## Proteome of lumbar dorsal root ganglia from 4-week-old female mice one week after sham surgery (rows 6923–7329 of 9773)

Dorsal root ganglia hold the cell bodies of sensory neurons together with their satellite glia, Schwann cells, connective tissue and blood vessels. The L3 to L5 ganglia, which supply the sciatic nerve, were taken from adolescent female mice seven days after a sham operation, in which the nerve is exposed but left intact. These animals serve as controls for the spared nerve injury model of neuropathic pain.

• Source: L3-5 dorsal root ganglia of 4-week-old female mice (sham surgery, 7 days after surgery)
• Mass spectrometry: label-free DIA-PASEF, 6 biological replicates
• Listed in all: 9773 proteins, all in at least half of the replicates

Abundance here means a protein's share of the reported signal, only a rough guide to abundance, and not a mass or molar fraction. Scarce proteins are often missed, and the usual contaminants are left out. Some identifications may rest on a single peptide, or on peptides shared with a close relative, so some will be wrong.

Sgms1 (Phosphatidylcholine:ceramide cholinephosphotransferase 1): 12 ppm; Pwp2 (Periodic tryptophan protein 2 homolog): 12 ppm; Map4k3 (Mitogen-activated protein kinase kinase kinase kinase 3): 12 ppm; Slc17a5 (Sialin): 12 ppm; Zcchc24 (Zinc finger CCHC domain-containing protein 24): 12 ppm; Rnaset2a/Rnaset2b (Ribonuclease T2-A): 12 ppm; Mettl14 (N(6)-adenosine-methyltransferase non-catalytic subunit METTL14): 12 ppm; Sirt3 (NAD-dependent protein deacetylase sirtuin-3): 12 ppm; Ap4s1 (AP-4 complex subunit sigma-1): 12 ppm; Acot4/Acot5/Acot6 (Peroxisomal succinyl-coenzyme A thioesterase): 12 ppm, seen in 5 of 6; F12 (Coagulation factor XII): 12 ppm; Vma21 (Vacuolar ATPase assembly integral membrane protein Vma21): 12 ppm, seen in 4 of 6; Dcx (Neuronal migration protein doublecortin): 12 ppm; Mmtag2 (Multiple myeloma tumor-associated protein 2 homolog): 12 ppm, seen in 5 of 6; Mast4 (Microtubule-associated serine/threonine-protein kinase 4): 12 ppm; Tstd3 (Thiosulfate sulfurtransferase/rhodanese-like domain-containing protein 3): 12 ppm; Pla2g6 (85/88 kDa calcium-independent phospholipase A2): 12 ppm; Appbp2 (Amyloid protein-binding protein 2): 12 ppm; Srr (Serine racemase): 12 ppm; Syt10/Syt3/Syt6 (Synaptotagmin-10): 12 ppm; Helz (Probable helicase with zinc finger domain): 12 ppm.
C8g (Complement component C8 gamma chain): 12 ppm; Thrsp (Thyroid hormone-inducible hepatic protein): 12 ppm; Nectin1 (Nectin-1): 12 ppm; Fkbp11 (Peptidyl-prolyl cis-trans isomerase FKBP11): 12 ppm; Ube2s (Ubiquitin-conjugating enzyme E2 S): 12 ppm; Asphd2 (Aspartate beta-hydroxylase domain-containing protein 2): 12 ppm; Nat9 (Alpha/beta-tubulin-N-acetyltransferase 9): 12 ppm; Atr (Serine/threonine-protein kinase ATR): 12 ppm; Morf4l1 (Mortality factor 4-like protein 1): 12 ppm; Snx29 (Sorting nexin-29): 12 ppm; Yy1 (Transcriptional repressor protein YY1): 12 ppm; Rps6ka6 (Ribosomal protein S6 kinase alpha-6): 12 ppm; Slc35e2a (Solute carrier family 35 member E2A): 12 ppm, seen in 5 of 6; Nsmaf (Protein FAN): 12 ppm; Btrc/Fbxw11 (F-box/WD repeat-containing protein 1A): 12 ppm; Rpl7l1 (Large ribosomal subunit protein uL30-like 1): 12 ppm; Clstn3 (Calsyntenin-3): 12 ppm; Ift81 (Intraflagellar transport protein 81 homolog): 12 ppm; Rpgr (X-linked retinitis pigmentosa GTPase regulator): 12 ppm; Mpo (Myeloperoxidase): 12 ppm; Gstm4 (Glutathione S-transferase Mu 4): 12 ppm.
Dnal1 (Dynein axonemal light chain 1): 12 ppm; Cdc27 (Cell division cycle protein 27 homolog): 12 ppm; D17h6s53e (Uncharacterized protein C6orf47 homolog): 12 ppm; Asnsd1 (Asparagine synthetase domain-containing protein 1): 12 ppm; Haus4 (HAUS augmin-like complex subunit 4): 12 ppm; Mertk (Tyrosine-protein kinase Mer): 12 ppm; Atxn1 (Ataxin-1): 12 ppm; Chd6 (Chromodomain-helicase-DNA-binding protein 6): 12 ppm; Prorp (Mitochondrial ribonuclease P catalytic subunit): 12 ppm; Nol7 (U3 small nucleolar RNA-associated protein NOL7): 12 ppm; Tent4b (Terminal nucleotidyltransferase 4B): 12 ppm; Rnaseh2b (Ribonuclease H2 subunit B): 12 ppm; Grid2ip (Delphilin): 12 ppm; Dtnb (Dystrobrevin beta): 12 ppm; Rex1bd (Required for excision 1-B domain-containing protein): 12 ppm; Plpp7 (Inactive phospholipid phosphatase 7): 12 ppm; Polr3d (DNA-directed RNA polymerase III subunit RPC4): 12 ppm; Ppp2r2b (Serine/threonine-protein phosphatase 2A 55 kDa regulatory subunit B beta isoform): 12 ppm; Helb (DNA helicase B): 12 ppm; Triap1 (TP53-regulated inhibitor of apoptosis 1): 12 ppm; Dnajc17 (DnaJ homolog subfamily C member 17): 12 ppm.
Scap (Sterol regulatory element-binding protein cleavage-activating protein): 12 ppm; Slc35b1 (Solute carrier family 35 member B1): 12 ppm; Dcp2 (m7GpppN-mRNA hydrolase): 12 ppm; Lpcat2 (Lysophosphatidylcholine acyltransferase 2): 12 ppm; Frmd6 (FERM domain-containing protein 6): 12 ppm; Tefm (Transcription elongation factor, mitochondrial): 12 ppm; Syk (Tyrosine-protein kinase SYK): 12 ppm; Slc4a10/Slc4a7/Slc4a8 (Sodium-driven chloride bicarbonate exchanger): 12 ppm; Cwc27 (Spliceosome-associated protein CWC27 homolog): 12 ppm; Agpat2 (1-acyl-sn-glycerol-3-phosphate acyltransferase beta): 12 ppm; Cdc42ep2 (Cdc42 effector protein 2): 12 ppm; Nmnat1 (Nicotinamide/nicotinic acid mononucleotide adenylyltransferase 1): 12 ppm; Nrbf2 (Nuclear receptor-binding factor 2): 12 ppm; Nkain2 (Sodium/potassium-transporting ATPase subunit beta-1-interacting protein 2): 12 ppm; Aatf (Protein AATF): 12 ppm; Cradd (Death domain-containing protein CRADD): 12 ppm; Cic (Protein capicua homolog): 12 ppm; Ptcd1 (Pentatricopeptide repeat-containing protein 1, mitochondrial): 12 ppm; Crtc1 (CREB-regulated transcription coactivator 1): 12 ppm; Rps6kc1 (Ribosomal protein S6 kinase delta-1): 12 ppm; Klf13 (Krueppel-like factor 13): 12 ppm.
Aar2 (Protein AAR2 homolog): 12 ppm; Mapkapk5 (MAP kinase-activated protein kinase 5): 12 ppm; Rel (Proto-oncogene c-Rel): 12 ppm; Hdac8 (Histone deacetylase 8): 12 ppm; Slc25a23 (Mitochondrial adenyl nucleotide antiporter SLC25A23): 12 ppm; Scarf2 (Scavenger receptor class F member 2): 12 ppm; Nlrc3 (Protein NLRC3): 12 ppm, seen in 5 of 6; Myd88 (Myeloid differentiation primary response protein MyD88): 12 ppm; Asic3 (Acid-sensing ion channel 3): 12 ppm; Rnf121 (E3 ubiquitin ligase Rnf121): 12 ppm; Ext2 (Exostosin-2): 12 ppm; Trpc3 (Short transient receptor potential channel 3): 12 ppm; Cstpp1 (Centriolar satellite-associated tubulin polyglutamylase complex regulator 1): 12 ppm; Cntln (Centlein): 12 ppm; Sh3d19 (SH3 domain-containing protein 19): 12 ppm; Fbxw11 (F-box/WD repeat-containing protein 11): 12 ppm; Tmem70 (Transmembrane protein 70, mitochondrial): 12 ppm; Tenm3 (Teneurin-3): 12 ppm; Zfhx3 (Zinc finger homeobox protein 3): 12 ppm; Nfx1 (Transcriptional repressor NF-X1): 12 ppm; Rab27a (Ras-related protein Rab-27A): 12 ppm.
Plpp2 (Phospholipid phosphatase 2): 12 ppm; Nudt1 (Oxidized purine nucleoside triphosphate hydrolase): 12 ppm; Dpy19l3 (Protein C-mannosyl-transferase DPY19L3): 12 ppm; Phaf1 (Phagosome assembly factor 1): 12 ppm; Mcmbp (Mini-chromosome maintenance complex-binding protein): 12 ppm; Slc6a6 (Sodium- and chloride-dependent taurine transporter): 12 ppm, seen in 5 of 6; Rpp38 (Ribonuclease P protein subunit p38): 12 ppm; Lrrc4c (Leucine-rich repeat-containing protein 4C): 12 ppm; Yeats4 (YEATS domain-containing protein 4): 12 ppm; Ints10 (Integrator complex subunit 10): 12 ppm; Mb21d2 (Nucleotidyltransferase MB21D2): 12 ppm; Tbc1d20 (TBC1 domain family member 20): 12 ppm; Rab3ip (Rab-3A-interacting protein): 12 ppm; Ryr3 (Ryanodine receptor 3): 12 ppm; Zdhhc23 (Palmitoyltransferase ZDHHC23): 12 ppm; Arhgef19 (Rho guanine nucleotide exchange factor 19): 12 ppm, seen in 3 of 6; Gtf2h3 (General transcription factor IIH subunit 3): 12 ppm; Hook1 (Protein Hook homolog 1): 12 ppm; Gpn1 (GPN-loop GTPase 1): 12 ppm; Snrk (SNF-related serine/threonine-protein kinase): 12 ppm; Irf2bp1 (Interferon regulatory factor 2-binding protein 1): 12 ppm.
Cip2a (Protein CIP2A): 12 ppm, seen in 4 of 6; Med23 (Mediator of RNA polymerase II transcription subunit 23): 12 ppm; Tle4 (Transducin-like enhancer protein 4): 12 ppm; Dhrs3 (Short-chain dehydrogenase/reductase 3): 12 ppm; Ddx47 (Probable ATP-dependent RNA helicase DDX47): 12 ppm; Riox1 (Ribosomal oxygenase 1): 12 ppm; Smc4 (Structural maintenance of chromosomes protein 4): 12 ppm; Dagla (Diacylglycerol lipase-alpha): 12 ppm; Laptm4a (Lysosomal-associated transmembrane protein 4A): 12 ppm; Lrrc41 (Leucine-rich repeat-containing protein 41): 12 ppm; Ttc33 (Tetratricopeptide repeat protein 33): 12 ppm; Myl6b (Myosin light chain 6B): 12 ppm; Flrt3 (Leucine-rich repeat transmembrane protein FLRT3): 12 ppm; Gtpbp2 (GTP-binding protein 2): 12 ppm; Otulin (Ubiquitin thioesterase otulin): 12 ppm; Nedd1 (Protein NEDD1): 12 ppm; Rrm2/Rrm2b (Ribonucleoside-diphosphate reductase subunit M2): 12 ppm; Scara5 (Scavenger receptor class A member 5): 12 ppm; Togaram1 (TOG array regulator of axonemal microtubules protein 1): 12 ppm; Fam107b (Protein FAM107B): 12 ppm; Unk (RING finger protein unkempt homolog): 12 ppm.
Pex26 (Peroxisome assembly protein 26): 12 ppm; Bmerb1 (bMERB domain-containing protein 1): 12 ppm; Mea1 (Male-enhanced antigen 1): 12 ppm; Akr1c13 (Aldo-keto reductase family 1 member C13): 12 ppm; St3gal4 (CMP-N-acetylneuraminate-beta-galactosamide-alpha-2,3-sialyltransferase 4): 12 ppm; Slc7a6os (Probable RNA polymerase II nuclear localization protein SLC7A6OS): 12 ppm; Tox4 (TOX high mobility group box family member 4): 12 ppm; Pgpep1 (Pyroglutamyl-peptidase 1): 12 ppm; Rft1 (Man(5)GlcNAc(2)-PP-dolichol translocation protein RFT1): 12 ppm; Cep250 (Centrosome-associated protein CEP250): 12 ppm; Map9 (Microtubule-associated protein 9): 12 ppm; Mcm3 (DNA replication licensing factor MCM3): 12 ppm; Stk32c (Serine/threonine-protein kinase 32C): 12 ppm; Ubap1 (Ubiquitin-associated protein 1): 12 ppm; Cmklr1 (Chemerin-like receptor 1): 12 ppm; H2-DMb1 (Class II histocompatibility antigen, M beta 1 chain): 12 ppm; Ccndbp1 (Cyclin-D1-binding protein 1): 12 ppm; Dnajc27 (DnaJ homolog subfamily C member 27): 12 ppm, seen in 5 of 6; Stac2 (SH3 and cysteine-rich domain-containing protein 2): 12 ppm; Setd1a (Histone-lysine N-methyltransferase SETD1A): 12 ppm; Tnmd (Tenomodulin): 12 ppm.
Adap2 (Arf-GAP with dual PH domain-containing protein 2): 12 ppm; Pla2g4a (Cytosolic phospholipase A2): 12 ppm; Steep1 (STING ER exit protein): 12 ppm; Mamdc2 (MAM domain-containing protein 2): 12 ppm; N6amt1: 12 ppm; Kif1c (Kinesin-like protein KIF1C): 11 ppm; Zdhhc20 (Palmitoyltransferase ZDHHC20): 11 ppm; Pstpip2 (Proline-serine-threonine phosphatase-interacting protein 2): 11 ppm; Arhgap36 (Rho GTPase-activating protein 36): 11 ppm; Tmem127 (Transmembrane protein 127): 11 ppm; Chn2 (Beta-chimaerin): 11 ppm; Znf148 (Zinc finger protein 148): 11 ppm; Samd4a (Protein Smaug homolog 1): 11 ppm; Jpt2 (Jupiter microtubule associated homolog 2): 11 ppm; Ctu1 (Cytoplasmic tRNA 2-thiolation protein 1): 11 ppm; Prrx1/Prrx2 (Paired mesoderm homeobox protein 1): 11 ppm, seen in 5 of 6; Megf10 (Multiple epidermal growth factor-like domains protein 10): 11 ppm; Cyba (Cytochrome b-245 light chain): 11 ppm; Jph1 (Junctophilin-1): 11 ppm; Adgrl2 (Adhesion G protein-coupled receptor L2): 11 ppm; Erc2 (ERC protein 2): 11 ppm.
Cdk19/Cdk8 (Cyclin-dependent kinase 19): 11 ppm; Iqsec3 (IQ motif and SEC7 domain-containing protein 3): 11 ppm; Maf (Transcription factor Maf): 11 ppm; C8a (Complement component C8 alpha chain): 11 ppm; Zmynd11 (Zinc finger MYND domain-containing protein 11): 11 ppm; Ino80 (Chromatin-remodeling ATPase INO80): 11 ppm; Ttll1 (Polyglutamylase complex subunit TTLL1): 11 ppm; Polrmt (DNA-directed RNA polymerase, mitochondrial): 11 ppm; Btbd8 (BTB/POZ domain-containing protein 8): 11 ppm; Lgi4 (Leucine-rich repeat LGI family member 4): 11 ppm; Zdhhc7 (Palmitoyltransferase ZDHHC7): 11 ppm; Traf6 (TNF receptor-associated factor 6): 11 ppm; Riox2 (Ribosomal oxygenase 2): 11 ppm; Lamb3 (Laminin subunit beta-3): 11 ppm, seen in 5 of 6; Tspyl5 (Testis-specific Y-encoded-like protein 5): 11 ppm; Fam32a (Protein FAM32A): 11 ppm; Ptprn (Receptor-type tyrosine-protein phosphatase-like N): 11 ppm; Gabbr2 (Gamma-aminobutyric acid type B receptor subunit 2): 11 ppm; Mrm1 (rRNA methyltransferase 1, mitochondrial): 11 ppm; Trir (Telomerase RNA component interacting RNase): 11 ppm; Sv2a (Synaptic vesicle glycoprotein 2A): 11 ppm.
Rfc5 (Replication factor C subunit 5): 11 ppm; Brat1 (Integrator complex assembly factor BRAT1): 11 ppm; Ddx28 (Probable ATP-dependent RNA helicase DDX28): 11 ppm; Utp11 (Probable U3 small nucleolar RNA-associated protein 11): 11 ppm; Tada1 (Transcriptional adapter 1): 11 ppm; Grm7 (Metabotropic glutamate receptor 7): 11 ppm; Adipor1 (Adiponectin receptor protein 1): 11 ppm; Wdr3 (WD repeat-containing protein 3): 11 ppm; Vhl (von Hippel-Lindau disease tumor suppressor): 11 ppm; Kcnj13 (Inward rectifier potassium channel 13): 11 ppm; Tenm2 (Teneurin-2): 11 ppm; Med12 (Mediator of RNA polymerase II transcription subunit 12): 11 ppm; Azi2 (5-azacytidine-induced protein 2): 11 ppm; Ino80c (INO80 complex subunit C): 11 ppm; Tnfrsf21 (Tumor necrosis factor receptor superfamily member 21): 11 ppm; Rcbtb1 (RCC1 and BTB domain-containing protein 1): 11 ppm; Fra10ac1 (Protein FRA10AC1 homolog): 11 ppm; Fgd4 (FYVE, RhoGEF and PH domain-containing protein 4): 11 ppm; Ust (Uronyl 2-sulfotransferase): 11 ppm; Fam222b (Protein FAM222B): 11 ppm; Ulk1 (Serine/threonine-protein kinase ULK1): 11 ppm.
Tgfbr1 (TGF-beta receptor type-1): 11 ppm; Cnnm2 (Metal transporter CNNM2): 11 ppm; Pusl1 (tRNA pseudouridine synthase-like 1): 11 ppm; Cyp7b1 (Cytochrome P450 7B1): 11 ppm; Snx24 (Sorting nexin-24): 11 ppm, seen in 5 of 6; Mt-Cyb (Cytochrome b): 11 ppm, seen in 5 of 6; Rtn4rl2 (Reticulon-4 receptor-like 2): 11 ppm; Mnat1 (CDK-activating kinase assembly factor MAT1): 11 ppm; Churc1 (Protein Churchill): 11 ppm; Rbl2 (Retinoblastoma-like protein 2): 11 ppm; Rnf112 (RING finger protein 112): 11 ppm; Kctd7 (BTB/POZ domain-containing protein KCTD7): 11 ppm; Slitrk2 (SLIT and NTRK-like protein 2): 11 ppm; Pex12 (Peroxisome assembly protein 12): 11 ppm; Prkcz (Protein kinase C zeta type): 11 ppm; Th (Tyrosine 3-monooxygenase): 11 ppm; Dpy19l4 (Probable C-mannosyltransferase DPY19L4): 11 ppm; Fbp1 (Fructose-1,6-bisphosphatase 1): 11 ppm; Unc79 (Protein unc-79 homolog): 11 ppm, seen in 4 of 6; Urb1 (Nucleolar pre-ribosomal-associated protein 1): 11 ppm; Plekhg2 (Pleckstrin homology domain-containing family G member 2): 11 ppm.
Pstpip1 (Proline-serine-threonine phosphatase-interacting protein 1): 11 ppm; Crybg3 (Beta/gamma crystallin domain-containing protein 3): 11 ppm; Avl9 (Late secretory pathway protein AVL9 homolog): 11 ppm; Astn1 (Astrotactin-1): 11 ppm; Erbb2 (Receptor tyrosine-protein kinase erbB-2): 11 ppm; Pafah2 (Platelet-activating factor acetylhydrolase 2, cytoplasmic): 11 ppm; Nfkbib (NF-kappa-B inhibitor beta): 11 ppm; Rfx1 (MHC class II regulatory factor RFX1): 11 ppm; Ppan (Suppressor of SWI4 1 homolog): 11 ppm; Azin2 (Antizyme inhibitor 2): 11 ppm; Txnip (Thioredoxin-interacting protein): 11 ppm; Alg3 (Dol-P-Man:Man(5)GlcNAc(2)-PP-Dol alpha-1,3-mannosyltransferase): 11 ppm; Ppp4r4 (Serine/threonine-protein phosphatase 4 regulatory subunit 4): 11 ppm; Ttc26: 11 ppm; Zscan26 (Zinc finger and SCAN domain-containing protein 26): 11 ppm; B3gnt8 (UDP-GlcNAc:betaGal beta-1,3-N-acetylglucosaminyltransferase 8): 11 ppm; Ttc8 (Tetratricopeptide repeat protein 8): 11 ppm; Nek3 (Serine/threonine-protein kinase Nek3): 11 ppm; Tor3a (Torsin-3A): 11 ppm; Fzd7 (Frizzled-7): 11 ppm; Dcun1d3 (DCN1-like protein 3): 11 ppm.
Ibtk (Inhibitor of Bruton tyrosine kinase): 11 ppm; Pole3 (DNA polymerase epsilon subunit 3): 11 ppm; Wdfy4 (WD repeat- and FYVE domain-containing protein 4): 11 ppm; Metap1d (Methionine aminopeptidase 1D, mitochondrial): 11 ppm; Pde10a (cAMP and cAMP-inhibited cGMP 3',5'-cyclic phosphodiesterase 10A): 11 ppm; Gpc3 (Glypican-3): 11 ppm; Pcdhga4 (Protocadherin gamma-A4): 11 ppm; Nod1 (Nucleotide-binding oligomerization domain-containing protein 1): 11 ppm; Carnmt1 (Carnosine N-methyltransferase): 11 ppm; Trpa1 (Transient receptor potential cation channel subfamily A member 1): 11 ppm; Cthrc1 (Collagen triple helix repeat-containing protein 1): 11 ppm; Fktn (Ribitol-5-phosphate transferase FKTN): 11 ppm; Egflam (Pikachurin): 11 ppm; Ddx41 (Probable ATP-dependent RNA helicase DDX41): 11 ppm; Cacna1b (Voltage-dependent N-type calcium channel subunit alpha-1B): 11 ppm; Pou4f1/Pou4f2 (POU domain, class 4, transcription factor 1): 11 ppm; Ciao2a (Cytosolic iron-sulfur assembly component 2A): 11 ppm; Nacc1 (Nucleus accumbens-associated protein 1): 11 ppm; Pik3cb (Phosphatidylinositol 4,5-bisphosphate 3-kinase catalytic subunit beta isoform): 11 ppm; Ifngr1 (Interferon gamma receptor 1): 11 ppm; Aqp11 (Aquaporin-11): 11 ppm.
Ly6h (Lymphocyte antigen 6H): 11 ppm; Pgk2 (Phosphoglycerate kinase 2): 11 ppm; Tmub2 (Transmembrane and ubiquitin-like domain-containing protein 2): 11 ppm; Hps5 (BLOC-2 complex member HPS5): 11 ppm; Aptx (Aprataxin): 11 ppm; Nmnat2 (Nicotinamide/nicotinic acid mononucleotide adenylyltransferase 2): 11 ppm; Mctp1 (Multiple C2 and transmembrane domain-containing protein 1): 11 ppm; Ric8b (Chaperone Ric-8B): 11 ppm; Phactr4 (Phosphatase and actin regulator 4): 11 ppm; Ccnt1 (Cyclin-T1): 11 ppm; Pipox (Peroxisomal sarcosine oxidase): 11 ppm; Bok (Bcl-2-related ovarian killer protein): 11 ppm; Tti1 (TELO2-interacting protein 1 homolog): 11 ppm; Lrig2 (Leucine-rich repeats and immunoglobulin-like domains protein 2): 11 ppm; Cdnf (Cerebral dopamine neurotrophic factor): 11 ppm; Itga4 (Integrin alpha-4): 11 ppm; Brd7 (Bromodomain-containing protein 7): 11 ppm; Rbm34 (RNA-binding protein 34): 11 ppm; Slc2a8 (Solute carrier family 2, facilitated glucose transporter member 8): 11 ppm; Rftn1 (Raftlin): 11 ppm; Alkbh5 (RNA demethylase ALKBH5): 11 ppm.
Ssh2 (Protein phosphatase Slingshot homolog 2): 11 ppm; Rab3il1 (Guanine nucleotide exchange factor for Rab-3A): 11 ppm; Wdr73 (Integrator complex assembly factor WDR73): 11 ppm; Plbd1 (Phospholipase B-like 1): 11 ppm; Hat1 (Histone acetyltransferase type B catalytic subunit): 11 ppm; Chd2 (Chromodomain-helicase-DNA-binding protein 2): 11 ppm; Neurl4 (Neuralized-like protein 4): 11 ppm; Med16 (Mediator of RNA polymerase II transcription subunit 16): 11 ppm; Adgrg6 (Adhesion G-protein coupled receptor G6): 11 ppm; Plekhb2 (Pleckstrin homology domain-containing family B member 2): 11 ppm; Rcl1 (RNA 3'-terminal phosphate cyclase-like protein): 11 ppm; Pex11g (Peroxisomal membrane protein 11C): 11 ppm, seen in 4 of 6; Crybb1 (Beta-crystallin B1): 11 ppm; Asic1 (Acid-sensing ion channel 1): 11 ppm; Myo1f (Unconventional myosin-If): 11 ppm; Napsa (Napsin-A): 11 ppm; Tyw5 (tRNA wybutosine-synthesizing protein 5): 11 ppm; Cd5l (CD5 antigen-like): 11 ppm; Ddx54 (ATP-dependent RNA helicase DDX54): 11 ppm; Nuak1 (NUAK family SNF1-like kinase 1): 11 ppm; Chd8 (Chromodomain-helicase-DNA-binding protein 8): 11 ppm.
Tvp23b (Golgi apparatus membrane protein TVP23 homolog B): 11 ppm; Mbd1 (Methyl-CpG-binding domain protein 1): 11 ppm; Ftsj3 (pre-rRNA 2'-O-ribose RNA methyltransferase FTSJ3): 11 ppm; Tpbgl (Trophoblast glycoprotein-like): 11 ppm; Ifih1 (Interferon-induced helicase C domain-containing protein 1): 11 ppm; Cmtm3 (CKLF-like MARVEL transmembrane domain-containing protein 3): 11 ppm, seen in 5 of 6; Dennd5a (DENN domain-containing protein 5A): 11 ppm; Atf7ip (Activating transcription factor 7-interacting protein 1): 11 ppm; Kcnq2 (Potassium voltage-gated channel subfamily KQT member 2): 11 ppm; Sdk1 (Protein sidekick-1): 11 ppm; Nr2c1 (Nuclear receptor subfamily 2 group C member 1): 11 ppm; Med18 (Mediator of RNA polymerase II transcription subunit 18): 11 ppm, seen in 5 of 6; Anln (Anillin): 11 ppm; Tnfrsf13b (Tumor necrosis factor receptor superfamily member 13B): 11 ppm, seen in 3 of 6; Malrd1 (MAM and LDL-receptor class A domain-containing protein 1): 11 ppm; Gnptg (N-acetylglucosamine-1-phosphotransferase subunit gamma): 11 ppm; Ano3 (Anoctamin-3): 11 ppm; Eya3 (Protein phosphatase EYA3): 11 ppm; Usp22 (Ubiquitin carboxyl-terminal hydrolase 22): 11 ppm; Ldb3 (LIM domain-binding protein 3): 11 ppm; Htr3a (5-hydroxytryptamine receptor 3A): 11 ppm.
Rybp (RING1 and YY1-binding protein): 11 ppm; Angel2 (Protein angel homolog 2): 11 ppm; Dhdds (Dehydrodolichyl diphosphate synthase complex subunit Dhdds): 11 ppm; Gpn3 (GPN-loop GTPase 3): 11 ppm; Morc2a (ATPase MORC2A): 11 ppm; Lcn2 (Neutrophil gelatinase-associated lipocalin): 11 ppm; Tab3 (TGF-beta-activated kinase 1 and MAP3K7-binding protein 3): 11 ppm; Abcb11 (Bile salt export pump): 11 ppm; Tmem219 (Insulin-like growth factor-binding protein 3 receptor): 11 ppm; Mettl21A (Protein N-lysine methyltransferase METTL21A): 11 ppm; Cptp (Ceramide-1-phosphate transfer protein): 11 ppm; Med17 (Mediator of RNA polymerase II transcription subunit 17): 11 ppm; Foxo3 (Forkhead box protein O3): 11 ppm; Rnf11 (RING finger protein 11): 11 ppm; Nol10 (Nucleolar protein 10): 11 ppm; Ppp1r3e (Protein phosphatase 1 regulatory subunit 3E): 11 ppm; Cox16 (Cytochrome c oxidase assembly protein COX16 homolog, mitochondrial): 11 ppm; Gtf2e2 (General transcription factor IIE subunit 2): 11 ppm; Ddx51 (ATP-dependent RNA helicase DDX51): 11 ppm; Dbr1 (Lariat debranching enzyme): 11 ppm; Cacna2d2 (Voltage-dependent calcium channel subunit alpha-2/delta-2): 11 ppm.
Cdkal1 (Threonylcarbamoyladenosine tRNA methylthiotransferase): 11 ppm; Dgkq (Diacylglycerol kinase theta): 11 ppm; Mast3 (Microtubule-associated serine/threonine-protein kinase 3): 11 ppm; Utp4 (U3 small nucleolar RNA-associated protein 4 homolog): 11 ppm; Nudt18 (8-oxo-dGDP phosphatase NUDT18): 11 ppm; Ttc9b (Tetratricopeptide repeat protein 9B): 11 ppm; R3hdm2 (R3H domain-containing protein 2): 11 ppm; Mapk12 (Mitogen-activated protein kinase 12): 11 ppm; Mt3 (Metallothionein-3): 11 ppm, seen in 4 of 6; Fxyd6 (FXYD domain-containing ion transport regulator 6): 11 ppm; Ctso (Cathepsin O): 11 ppm; Ankrd27 (Ankyrin repeat domain-containing protein 27): 11 ppm; Fam117b (Protein FAM117B): 11 ppm; Klhl36 (Kelch-like protein 36): 11 ppm; Smad5 (Mothers against decapentaplegic homolog 5): 11 ppm; Rnaseh1 (Ribonuclease H1): 11 ppm; Dhx33 (ATP-dependent RNA helicase DHX33): 11 ppm; Rbfa (Putative ribosome-binding factor A, mitochondrial): 10 ppm; Actmap (Actin maturation protease): 10 ppm, seen in 5 of 6; Lats1 (Serine/threonine-protein kinase LATS1): 10 ppm, seen in 5 of 6; Cebpz (CCAAT/enhancer-binding protein zeta): 10 ppm.
Mcoln1 (Mucolipin-1): 10 ppm; Bola3 (BolA-like protein 3): 10 ppm; Helz2 (3'-5' exoribonuclease HELZ2): 10 ppm; Vcpkmt (Protein N-lysine methyltransferase METTL21D): 10 ppm; Shisa4 (Protein shisa-4): 10 ppm; Npc1l1 (NPC1-like intracellular cholesterol transporter 1): 10 ppm, seen in 5 of 6; Itpkc (Inositol-trisphosphate 3-kinase C): 10 ppm; Traf2 (TNF receptor-associated factor 2): 10 ppm.